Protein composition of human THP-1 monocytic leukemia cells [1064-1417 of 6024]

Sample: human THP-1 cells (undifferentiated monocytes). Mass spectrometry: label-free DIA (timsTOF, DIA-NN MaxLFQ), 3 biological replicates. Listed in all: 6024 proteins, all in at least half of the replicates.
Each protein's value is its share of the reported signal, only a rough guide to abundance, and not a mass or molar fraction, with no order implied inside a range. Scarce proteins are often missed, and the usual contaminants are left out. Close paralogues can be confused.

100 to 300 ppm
gene name	accession	name
ACAD9	Q9H845	Complex I assembly factor ACAD9, mitochondrial
ACOT7	O00154	Cytosolic acyl coenzyme A thioester hydrolase
ADAM10	O14672	Disintegrin and metalloproteinase domain-containing protein 10
AIFM1	O95831	Apoptosis-inducing factor 1, mitochondrial
AK6	Q9Y3D8	Adenylate kinase isoenzyme 6
AKR1A1	P14550	Aldo-keto reductase family 1 member A1
ALDH16A1	Q8IZ83	Aldehyde dehydrogenase family 16 member A1
ALDH18A1	P54886	Delta-1-pyrroline-5-carboxylate synthase
ANXA11	P50995	Annexin A11
AP1G1	O43747	AP-1 complex subunit gamma-1
AP1M1	Q9BXS5	AP-1 complex subunit mu-1
AP1S2	P56377	AP-1 complex subunit sigma-2
AP2A1	O95782	AP-2 complex subunit alpha-1
AP3B1	O00203	AP-3 complex subunit beta-1
AQR	O60306	RNA helicase aquarius
ARF4	P18085	ADP-ribosylation factor 4
ARF6	P62330	ADP-ribosylation factor 6
ARL1	P40616	ADP-ribosylation factor-like protein 1
ARL2	P36404	ADP-ribosylation factor-like protein 2
ARPC1A	Q92747	Actin-related protein 2/3 complex subunit 1A
ASNS	P08243	Asparagine synthetase [glutamine-hydrolyzing]
ATAD3A	Q9NVI7	ATPase family AAA domain-containing protein 3A
ATOX1	O00244	Copper transport protein ATOX1
ATP1B3	P54709	Sodium/potassium-transporting ATPase subunit beta-3
ATP6V1B2	P21281	V-type proton ATPase subunit B, brain isoform
ATP6V1G1	O75348	V-type proton ATPase subunit G 1
BABAM2	Q9NXR7	BRISC and BRCA1-A complex member 2
BAG2	O95816	BAG family molecular chaperone regulator 2
BDH1	Q02338	D-beta-hydroxybutyrate dehydrogenase, mitochondrial
BLM	P54132	RecQ-like DNA helicase BLM
BOLA2	Q9H3K6	BolA-like protein 2
BPNT1	O95861	3'(2'),5'-bisphosphate nucleotidase 1
BUD31	P41223	Protein BUD31 homolog
BYSL	Q13895	Bystin
CAD	P27708	Multifunctional protein CAD
CAPN2	P17655	Calpain-2 catalytic subunit
CARS1	P49589	Cysteine--tRNA ligase, cytoplasmic
CARS2	Q9HA77	Probable cysteine--tRNA ligase, mitochondrial
CCDC47	Q96A33	PAT complex subunit CCDC47
CDK11B	P21127	Cyclin-dependent kinase 11B
CDK2	P24941	Cyclin-dependent kinase 2
CHCHD3	Q9NX63	MICOS complex subunit MIC19
CHI3L1	P36222	Chitinase-3-like protein 1
CHMP1B	Q7LBR1	Charged multivesicular body protein 1b
CHMP4B	Q9H444	Charged multivesicular body protein 4b
CHORDC1	Q9UHD1	Cysteine and histidine-rich domain-containing protein 1
CIRBP	Q14011	Cold-inducible RNA-binding protein
CLCN7	P51798	H(+)/Cl(-) exchange transporter 7
CLNS1A	P54105	Methylosome subunit pICln
CLPP	Q16740	ATP-dependent Clp protease proteolytic subunit, mitochondrial
CNP	P09543	2',3'-cyclic-nucleotide 3'-phosphodiesterase
CORO1B	Q9BR76	Coronin-1B
CORO1C	Q9ULV4	Coronin-1C
CORO7	P57737	Coronin-7
CPSF2	Q9P2I0	Cleavage and polyadenylation specificity factor subunit 2
CPSF7	Q8N684	Cleavage and polyadenylation specificity factor subunit 7
CPVL	Q9H3G5	Probable serine carboxypeptidase CPVL
CRKL	P46109	Crk-like protein
CRYZL1	O95825	Quinone oxidoreductase-like protein 1
CSNK2A2	P19784	Casein kinase II subunit alpha'
CSTF3	Q12996	Cleavage stimulation factor subunit 3
CTNNBL1	Q8WYA6	Beta-catenin-like protein 1
CTSB	P07858	Cathepsin B
CUL4A	Q13619	Cullin-4A
CYRIB	Q9NUQ9	CYFIP-related Rac1 interactor B
DCK	P27707	Deoxycytidine kinase
DCPS	Q96C86	m7GpppX diphosphatase
DCTN2	Q13561	Dynactin subunit 2
DDX18	Q9NVP1	ATP-dependent RNA helicase DDX18
DDX19A	Q9NUU7	ATP-dependent RNA helicase DDX19A
DDX27	Q96GQ7	Probable ATP-dependent RNA helicase DDX27
DENR	O43583	Density-regulated protein
DHCR24	Q15392	Delta(24)-sterol reductase
DIAPH1	O60610	Protein diaphanous homolog 1
DIP2B	Q9P265	Disco-interacting protein 2 homolog B
DNAJA1	P31689	DnaJ homolog subfamily A member 1
DNAJB11	Q9UBS4	DnaJ homolog subfamily B member 11
DNAJB4	Q9UDY4	DnaJ homolog subfamily B member 4
DNAJC5	Q9H3Z4	DnaJ homolog subfamily C member 5
DNM1L	O00429	Dynamin-1-like protein
DNMT1	P26358	DNA (cytosine-5)-methyltransferase 1
DNPEP	Q9ULA0	Aspartyl aminopeptidase
DOCK2	Q92608	Dedicator of cytokinesis protein 2
DOCK8	Q8NF50	Dedicator of cytokinesis protein 8
DPP3	Q9NY33	Dipeptidyl peptidase 3
DPY30	Q9C005	Protein dpy-30 homolog
DR1	Q01658	Protein Dr1
DRG1	Q9Y295	Developmentally-regulated GTP-binding protein 1
DSTN	P60981	Destrin
DTYMK	P23919	Thymidylate kinase
DYNLL1	P63167	Dynein light chain 1, cytoplasmic
DYNLRB1	Q9NP97	Dynein light chain roadblock-type 1
EBNA1BP2	Q99848	Probable rRNA-processing protein EBP2
EEF1E1	O43324	Eukaryotic translation elongation factor 1 epsilon-1
EIF2A	Q9BY44	Eukaryotic translation initiation factor 2A
EIF2B1	Q14232	Translation initiation factor eIF2B subunit alpha
EIF4A2	Q14240	Eukaryotic initiation factor 4A-II
EIF4G2	P78344	Eukaryotic translation initiation factor 4 gamma 2
EIF5B	O60841	Eukaryotic translation initiation factor 5B
EMD	P50402	Emerin
EMG1	Q92979	Ribosomal RNA small subunit methyltransferase NEP1
EPHX1	P07099	Epoxide hydrolase 1
ERAP1	Q9NZ08	Endoplasmic reticulum aminopeptidase 1
ERLIN1	O75477	Erlin-1
ETHE1	O95571	Persulfide dioxygenase ETHE1, mitochondrial
FAM98B	Q52LJ0	Protein FAM98B
FARSA	Q9Y285	Phenylalanine--tRNA ligase alpha subunit
FERMT3	Q86UX7	Fermitin family homolog 3
FKBP5	Q13451	Peptidyl-prolyl cis-trans isomerase FKBP5
GAA	P10253	Lysosomal alpha-glucosidase
GATD3	P0DPI2	Glutamine amidotransferase-like class 1 domain-containing protein 3, mitochondrial
GET3	O43681	ATPase GET3
GFM1	Q96RP9	Elongation factor G, mitochondrial
GFUS	Q13630	GDP-L-fucose synthase
GGA3	Q9NZ52	ADP-ribosylation factor-binding protein GGA3
GID8	Q9NWU2	Glucose-induced degradation protein 8 homolog
GNAS	P63092	Guanine nucleotide-binding protein G(s) subunit alpha isoforms short
GNS	P15586	N-acetylglucosamine-6-sulfatase
GPD2	P43304	Glycerol-3-phosphate dehydrogenase, mitochondrial
GPKOW	Q92917	G-patch domain and KOW motifs-containing protein
GRPEL1	Q9HAV7	GrpE protein homolog 1, mitochondrial
GSR	P00390	Glutathione reductase, mitochondrial
GSTM3	P21266	Glutathione S-transferase Mu 3
GTPBP4	Q9BZE4	GTP-binding protein 4
HDLBP	Q00341	Vigilin
HNRNPAB	Q99729	Heterogeneous nuclear ribonucleoprotein A/B
HSD17B11	Q8NBQ5	Estradiol 17-beta-dehydrogenase 11
HTATSF1	O43719	17S U2 SnRNP complex component HTATSF1
HUWE1	Q7Z6Z7	E3 ubiquitin-protein ligase HUWE1
IARS2	Q9NSE4	Isoleucine--tRNA ligase, mitochondrial
IDI1	Q13907	Isopentenyl-diphosphate Delta-isomerase 1
IER3IP1	Q9Y5U9	Immediate early response 3-interacting protein 1
IGF2BP2	Q9Y6M1	Insulin-like growth factor 2 mRNA-binding protein 2
ILKAP	Q9H0C8	Integrin-linked kinase-associated serine/threonine phosphatase 2C
INPP5D	Q92835	Phosphatidylinositol 3,4,5-trisphosphate 5-phosphatase 1
IPO7	O95373	Importin-7
IPO9	Q96P70	Importin-9
ITPA	Q9BY32	Inosine triphosphate pyrophosphatase
IVD	P26440	Isovaleryl-CoA dehydrogenase, mitochondrial
JPT2	Q9H910	Jupiter microtubule associated homolog 2
KCNAB2	Q13303	Voltage-gated potassium channel subunit beta-2
KPNA2	P52292	Importin subunit alpha-1
KPNA3	O00505	Importin subunit alpha-4
KPNA6	O60684	Importin subunit alpha-7
LAMTOR1	Q6IAA8	Ragulator complex protein LAMTOR1
LAP3	P28838	Cytosol aminopeptidase
LARP1	Q6PKG0	La-related protein 1
LNPEP	Q9UIQ6	Leucyl-cystinyl aminopeptidase
LPCAT2	Q7L5N7	Lysophosphatidylcholine acyltransferase 2
LRRFIP1	Q32MZ4	Leucine-rich repeat flightless-interacting protein 1
LYZ	P61626	Lysozyme C
MAD2L1	Q13257	Mitotic spindle assembly checkpoint protein MAD2A
MAGT1	Q9H0U3	Dolichyl-diphosphooligosaccharide--protein glycosyltransferase subunit MAGT1
MARS1	P56192	Methionine--tRNA ligase, cytoplasmic
MECR	Q9BV79	Enoyl-[acyl-carrier-protein] reductase, mitochondrial
MRTO4	Q9UKD2	mRNA turnover protein 4 homolog
MTDH	Q86UE4	Protein LYRIC
MTHFD1L	Q6UB35	Monofunctional C1-tetrahydrofolate synthase, mitochondrial
MTPN	P58546	Myotrophin
MTREX	P42285	Exosome RNA helicase MTR4
MVD	P53602	Diphosphomevalonate decarboxylase
MYCBP	Q99417	c-Myc-binding protein
MYCBP2	O75592	E3 ubiquitin-protein ligase MYCBP2
MYO18A	Q92614	Unconventional myosin-XVIIIa
MYO1F	O00160	Unconventional myosin-If
MYO1G	B0I1T2	Unconventional myosin-Ig
NAA50	Q9GZZ1	N-alpha-acetyltransferase 50
NCBP1	Q09161	Nuclear cap-binding protein subunit 1
NCBP2	P52298	Nuclear cap-binding protein subunit 2
NCOA5	Q9HCD5	Nuclear receptor coactivator 5
NDUFA10	O95299	NADH dehydrogenase [ubiquinone] 1 alpha subcomplex subunit 10, mitochondrial
NDUFA13	Q9P0J0	NADH dehydrogenase [ubiquinone] 1 alpha subcomplex subunit 13
NDUFB11	Q9NX14	NADH dehydrogenase [ubiquinone] 1 beta subcomplex subunit 11, mitochondrial
NDUFS1	P28331	NADH-ubiquinone oxidoreductase 75 kDa subunit, mitochondrial
NDUFS5	O43920	NADH dehydrogenase [ubiquinone] iron-sulfur protein 5
NDUFV1	P49821	NADH dehydrogenase [ubiquinone] flavoprotein 1, mitochondrial
NENF	Q9UMX5	Neudesin
NIT2	Q9NQR4	Omega-amidase NIT2
NOLC1	Q14978	Nucleolar and coiled-body phosphoprotein 1
NOMO2	Q5JPE7	BOS complex subunit NOMO2
NQO1	P15559	NAD(P)H dehydrogenase [quinone] 1
NRDC	O43847	Nardilysin
NVL	O15381	Nuclear valosin-containing protein-like
OCIAD1	Q9NX40	OCIA domain-containing protein 1
OSTF1	Q92882	Osteoclast-stimulating factor 1
OTUB1	Q96FW1	Ubiquitin thioesterase OTUB1
P4HA1	P13674	Prolyl 4-hydroxylase subunit alpha-1
PAFAH1B2	P68402	Platelet-activating factor acetylhydrolase IB subunit alpha2
PARVG	Q9HBI0	Gamma-parvin
PDCD10	Q9BUL8	Programmed cell death protein 10
PDE12	Q6L8Q7	2',5'-phosphodiesterase 12
PDXK	O00764	Pyridoxal kinase
PECAM1	P16284	Platelet endothelial cell adhesion molecule
PEPD	P12955	Xaa-Pro dipeptidase
PES1	O00541	Pescadillo homolog
PFDN1	O60925	Prefoldin subunit 1
PFDN4	Q9NQP4	Prefoldin subunit 4
PFKP	Q01813	ATP-dependent 6-phosphofructokinase, platelet type
PIK3AP1	Q6ZUJ8	Phosphoinositide 3-kinase adapter protein 1
PLCG2	P16885	1-phosphatidylinositol 4,5-bisphosphate phosphodiesterase gamma-2
PLD3	Q8IV08	5'-3' exonuclease PLD3
PLEC	Q15149	Plectin
PLEK	P08567	Pleckstrin
PML	P29590	Protein PML
PNPT1	Q8TCS8	Polyribonucleotide nucleotidyltransferase 1, mitochondrial
POLR1C	O15160	DNA-directed RNA polymerases I and III subunit RPAC1
POLR2E	P19388	DNA-directed RNA polymerases I, II, and III subunit RPABC1
PPAT	Q06203	Amidophosphoribosyltransferase
PPIE	Q9UNP9	Peptidyl-prolyl cis-trans isomerase E
PPIL1	Q9Y3C6	Peptidyl-prolyl cis-trans isomerase-like 1
PPM1G	O15355	Protein phosphatase 1G
PPP5C	P53041	Serine/threonine-protein phosphatase 5
PQBP1	O60828	Polyglutamine-binding protein 1
PRCP	P42785	Lysosomal Pro-X carboxypeptidase
PREB	Q9HCU5	Guanine nucleotide-exchange factor SEC12
PRRC2C	Q9Y520	Protein PRRC2C
PSIP1	O75475	PC4 and SFRS1-interacting protein
PSMD9	O00233	26S proteasome non-ATPase regulatory subunit 9
PSMG1	O95456	Proteasome assembly chaperone 1
PSPC1	Q8WXF1	Paraspeckle component 1
PSPH	P78330	Phosphoserine phosphatase
PTER	Q96BW5	N-acetyltaurine hydrolase
PTPN1	P18031	Tyrosine-protein phosphatase non-receptor type 1
PTPN11	Q06124	Tyrosine-protein phosphatase non-receptor type 11
PTPN23	Q9H3S7	Tyrosine-protein phosphatase non-receptor type 23
QARS1	P47897	Glutamine--tRNA ligase
RAB10	P61026	Ras-related protein Rab-10
RAB18	Q9NP72	Ras-related protein Rab-18
RAB8B	Q92930	Ras-related protein Rab-8B
RANBP3	Q9H6Z4	Ran-binding protein 3
RAP2C	Q9Y3L5	Ras-related protein Rap-2c
RAVER1	Q8IY67	Ribonucleoprotein PTB-binding 1
RB1	P06400	Retinoblastoma-associated protein
RBM17	Q96I25	Splicing factor 45
RBM25	P49756	RNA-binding protein 25
RBM4	Q9BWF3	RNA-binding protein 4
RECQL	P46063	ATP-dependent DNA helicase Q1
RNASEH2A	O75792	Ribonuclease H2 subunit A
RNPS1	Q15287	RNA-binding protein with serine-rich domain 1
RPS27L	Q71UM5	Ribosomal protein eS27-like
RRM1	P23921	Ribonucleoside-diphosphate reductase large subunit
RRP1	P56182	Ribosomal RNA processing protein 1 homolog A
RSU1	Q15404	Ras suppressor protein 1
RTF1	Q92541	RNA polymerase-associated protein RTF1 homolog
RTN3	O95197	Reticulon-3
S100A10	P60903	Protein S100-A10
SACM1L	Q9NTJ5	Phosphatidylinositol-3-phosphatase SAC1
SARS1	P49591	Serine--tRNA ligase, cytoplasmic
SART1	O43290	U4/U6.U5 tri-snRNP-associated protein 1
SART3	Q15020	Spliceosome associated factor 3, U4/U6 recycling protein
SCCPDH	Q8NBX0	Saccharopine dehydrogenase-like oxidoreductase
SCPEP1	Q9HB40	Retinoid-inducible serine carboxypeptidase
SDF2L1	Q9HCN8	Stromal cell-derived factor 2-like protein 1
SEC16A	O15027	Protein transport protein Sec16A
SEC23IP	Q9Y6Y8	SEC23-interacting protein
SEC24C	P53992	Protein transport protein Sec24C
SEPTIN2	Q15019	Septin-2
SEPTIN6	Q14141	Septin-6
SERPINB8	P50452	Serpin B8
SF3A2	Q15428	Splicing factor 3A subunit 2
SF3A3	Q12874	Splicing factor 3A subunit 3
SF3B4	Q15427	Splicing factor 3B subunit 4
SFXN3	Q9BWM7	Sideroflexin-3
SGTA	O43765	Small glutamine-rich tetratricopeptide repeat-containing protein alpha
SH2D3C	Q8N5H7	SH2 domain-containing protein 3C
SLC16A3	O15427	Monocarboxylate transporter 4
SMARCA4	P51532	SWI/SNF-related matrix-associated actin-dependent regulator of chromatin subfamily A member 4
SMARCD2	Q92925	SWI/SNF-related matrix-associated actin-dependent regulator of chromatin subfamily D member 2
SMC3	Q9UQE7	Structural maintenance of chromosomes protein 3
SMS	P52788	Spermine synthase
SNRPB	P14678	Small nuclear ribonucleoprotein-associated proteins B and B'
SNW1	Q13573	SNW domain-containing protein 1
SON	P18583	Protein SON
SORD	Q00796	Sorbitol dehydrogenase
SPCS2	Q15005	Signal peptidase complex subunit 2
SRP54	P61011	Signal recognition particle subunit SRP54
SRP72	O76094	Signal recognition particle subunit SRP72
SRRM2	Q9UQ35	Serine/arginine repetitive matrix protein 2
STK10	O94804	Serine/threonine-protein kinase 10
STK4	Q13043	Serine/threonine-protein kinase 4
STOML2	Q9UJZ1	Stomatin-like protein 2, mitochondrial
STRBP	Q96SI9	Spermatid perinuclear RNA-binding protein
STXBP2	Q15833	Syntaxin-binding protein 2
SUCLG1	P53597	Succinate--CoA ligase [ADP/GDP-forming] subunit alpha, mitochondrial
SUMO1	P63165	Small ubiquitin-related modifier 1
SURF4	O15260	Surfeit locus protein 4
TBCB	Q99426	Tubulin-folding cofactor B
TBCC	Q15814	Tubulin-specific chaperone C
TBL1XR1	Q9BZK7	F-box-like/WD repeat-containing protein TBL1XR1
TECR	Q9NZ01	Very-long-chain enoyl-CoA reductase
TEX10	Q9NXF1	Testis-expressed protein 10
TIMM50	Q3ZCQ8	Mitochondrial import inner membrane translocase subunit TIM50
TLK2	Q86UE8	Serine/threonine-protein kinase tousled-like 2
TMEM104	Q8NE00	Transmembrane protein 104
TMT1B	Q6UX53	Thiol S-methyltransferase TMT1B
TMX3	Q96JJ7	Protein disulfide-isomerase TMX3
TNPO1	Q92973	Transportin-1
TOMM40	O96008	Mitochondrial import receptor subunit TOM40 homolog
TOP2A	P11388	DNA topoisomerase 2-alpha
TPD52	P55327	Tumor protein D52
TPR	P12270	Nucleoprotein TPR
TRA2A	Q13595	Transformer-2 protein homolog alpha
TRAPPC3	O43617	Trafficking protein particle complex subunit 3
TRIM25	Q14258	E3 ubiquitin/ISG15 ligase TRIM25
TRIR	Q9BQ61	Telomerase RNA component interacting RNase
UAP1L1	Q3KQV9	UDP-N-acetylhexosamine pyrophosphorylase-like protein 1
UBE2E1	P51965	Ubiquitin-conjugating enzyme E2 E1
UBE2V2	Q15819	Ubiquitin-conjugating enzyme E2 variant 2
UBL5	Q9BZL1	Ubiquitin-like protein 5
UBTF	P17480	Nucleolar transcription factor 1
UCHL3	P15374	Ubiquitin carboxyl-terminal hydrolase isozyme L3
UFL1	O94874	E3 UFM1-protein ligase 1
UFM1	P61960	Ubiquitin-fold modifier 1
UHRF1	Q96T88	E3 ubiquitin-protein ligase UHRF1
UNC45A	Q9H3U1	Protein unc-45 homolog A
USO1	O60763	General vesicular transport factor p115
USP10	Q14694	Ubiquitin carboxyl-terminal hydrolase 10
USP39	Q53GS9	Ubiquitin carboxyl-terminal hydrolase 39
USP5	P45974	Ubiquitin carboxyl-terminal hydrolase 5
USP7	Q93009	Ubiquitin carboxyl-terminal hydrolase 7
UTP18	Q9Y5J1	U3 small nucleolar RNA-associated protein 18 homolog
VASP	P50552	Vasodilator-stimulated phosphoprotein
VAV1	P15498	Proto-oncogene vav
VCL	P18206	Vinculin
VPS16	Q9H269	Vacuolar protein sorting-associated protein 16 homolog
VRK1	Q99986	Serine/threonine-protein kinase VRK1
WAS	P42768	Actin nucleation-promoting factor WAS
WDR12	Q9GZL7	Ribosome biogenesis protein WDR12
WDR26	Q9H7D7	WD repeat-containing protein 26
WDR5	P61964	WD repeat-containing protein 5
XPNPEP1	Q9NQW7	Xaa-Pro aminopeptidase 1
XPOT	O43592	Exportin-T
XRN2	Q9H0D6	5'-3' exoribonuclease 2
ZFR	Q96KR1	Zinc finger RNA-binding protein

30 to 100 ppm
symbol	accession	description
ACADVL	P49748	Very long-chain specific acyl-CoA dehydrogenase, mitochondrial
CD47	Q08722	Leukocyte surface antigen CD47
CDK9	P50750	Cyclin-dependent kinase 9
ECI1	P42126	Enoyl-CoA delta isomerase 1, mitochondrial
FTSJ3	Q8IY81	pre-rRNA 2'-O-ribose RNA methyltransferase FTSJ3
GMFG	O60234	Glia maturation factor gamma
GRHPR	Q9UBQ7	Glyoxylate reductase/hydroxypyruvate reductase
NDUFAF3	Q9BU61	NADH dehydrogenase [ubiquinone] 1 alpha subcomplex assembly factor 3
PCCB	P05166	Propionyl-CoA carboxylase beta chain, mitochondrial
PPP1R7	Q15435	Protein phosphatase 1 regulatory subunit 7
RAB3D	O95716	Ras-related protein Rab-3D
RBM12	Q9NTZ6	RNA-binding protein 12
RRBP1	Q9P2E9	Ribosome-binding protein 1
SMC2	O95347	Structural maintenance of chromosomes protein 2
SMNDC1	O75940	Survival of motor neuron-related-splicing factor 30
SNRNP40	Q96DI7	U5 small nuclear ribonucleoprotein 40 kDa protein
TMEM109	Q9BVC6	Voltage-gated monoatomic cation channel TMEM109
VPS36	Q86VN1	Vacuolar protein-sorting-associated protein 36
WDR82	Q6UXN9	WD repeat-containing protein 82
ZRANB2	O95218	Zinc finger Ran-binding domain-containing protein 2